== Negative-mode lipid profile of blood plasma from SARS-CoV-2-negative adult hospital patients ==

This is plasma taken at study entry from adults who presented to hospital, tested negative for SARS-CoV-2 by PCR and were not admitted to intensive care. Lipids were retained on a solid-phase extraction plate, then eluted and analysed by reversed-phase LC-MS in negative ion mode. This mode favours phospholipids such as PE and PI, along with sphingolipids and free fatty acids.

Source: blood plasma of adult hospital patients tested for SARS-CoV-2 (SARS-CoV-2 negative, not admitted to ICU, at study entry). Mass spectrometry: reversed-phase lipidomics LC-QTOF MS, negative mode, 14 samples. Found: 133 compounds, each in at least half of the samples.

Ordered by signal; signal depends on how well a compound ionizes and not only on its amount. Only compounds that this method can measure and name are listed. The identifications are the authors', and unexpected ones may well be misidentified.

* PC 16:0_18:2
* PC 16:0_20:4
* PC 18:0_18:2
* PE 16:0_20:4
* PC 18:0_20:4
* PC 16:0_20:3
* PE 18:0_20:4
* PE O-18:1_20:4
* Cer 42:1;O2
* PC 16:0_22:6
* PC 16:0_18:1
* PC 18:1_18:2
* PE 38:5
* PE O-16:1_20:4
* SM 34:1;O2
* PI 18:0_20:4
* Cer 42:2;O2
* PC 38:5
* PC 18:0_18:1
* PE O-18:2_20:4
* PC 18:0_20:3
* Cer 41:1;O2
* Cer 40:1;O2
* PE 16:0_22:6
* PE 16:0_18:2
* PE 18:0_18:2
* PC 18:0_22:6
* SM 40:1;O2
* PE O-16:1_22:6
* Cer 34:1;O2
* SM 34:2;O2
* LPC 16:0
* PI 18:0_20:3
* PE O-18:1_22:6
* PC O-18:1_20:4
* SM 41:1;O2
* PC 34:3
* PE 18:0_22:6
* SM 42:3;O2
* PE O-18:1_22:4
* PC 16:0_16:1
* SM 36:1;O2
* SM 42:2;O2
* PE 16:0_18:1
* PC 18:2_20:4
* PC O-16:1_20:4
* FA 18:0
* PE 18:1_18:2
* Cer 43:1;O2
* Cer 42:3;O2
* PE O-18:1_18:2
* PE O-18:2_22:6
* Cer 38:1;O2
* PE O-18:2_20:5
* SM 36:2;O2
* SM 40:2;O2
* Cer 40:2;O2
* Cer 36:1;O2
* PI 36:2
* PE 18:0_18:1
* HexCer 18:1;O2/16:0
* PE 18:1_22:6
* PC 16:0_16:0
* SM 32:1;O2
* Cer 20:1;O2/22:0
* Cer 41:2;O2
* PE 18:0_22:5
* PE O-16:1_18:2
* Cer 34:2;O2
* PE 36:2
* PE O-18:1_22:5
* PE O-16:1_22:4
* HexCer 40:1;O2
* PE O-36:5
* PC 17:0_20:4
* PC 14:0_18:2
* LPC 18:0
* PE O-16:1_18:1
* PC 18:0_22:4
* LPC 18:2
* LPE 18:0
* PC 18:1_22:6
* PE O-18:1_18:1
* PE 18:0_22:4
* FA 16:0
* SM 33:1;O2
* PC O-34:1
* PC O-16:1_18:2
* Cer 39:1;O2
* PE 18:0_20:3
* PI 16:0_20:4
* PI 34:2
* LPC 18:1
* PE 16:0_16:1
* PC 18:0_22:5
* PC 40:5
* PI 16:0_18:1
* Cer 43:2;O2
* PE O-18:1_20:3
* PI 22:1_18:2
* PE O-16:1_18:3
* LPC 20:4
* PE 40:5
* PE O-18:2_18:2
* LPE 16:0
* PI 18:0_22:6
* PE O-16:1_20:5
* PE 18:1_22:5
* HexCer 42:3;O2
* PE O-36:6
* Cer 18:1;O2/26:1
* PE 17:0_20:4
* PI 18:0_18:1
* LPI 18:0
* Cer 36:2;O2
* PE 16:0_22:4
* SM 34:0;O2
* PE 18:2_20:4
* PI 40:5
* HexCer 36:1;O2
* Cer 38:2;O2
* PE 18:2_18:2
* Cer 33:1;O2
* Cer 32:1;O2
* Cer 17:1;O2/18:0
* PE 16:0_20:5
* PI 16:0_22:6
* Cer 18:2;O2/24:2
* Cer 37:1;O2
* Cer 40:3;O2
* FA 18:1
* PE O-22:5_20:4
* PE 16:0_18:3

Phosphatidylcholines and phosphatidylethanolamines with arachidonic or linoleic acid chains give the strongest signals, alongside ether-linked (plasmalogen-type) PE, sphingomyelins and ceramides. This mix fits lipoprotein and blood-cell membrane lipids in plasma.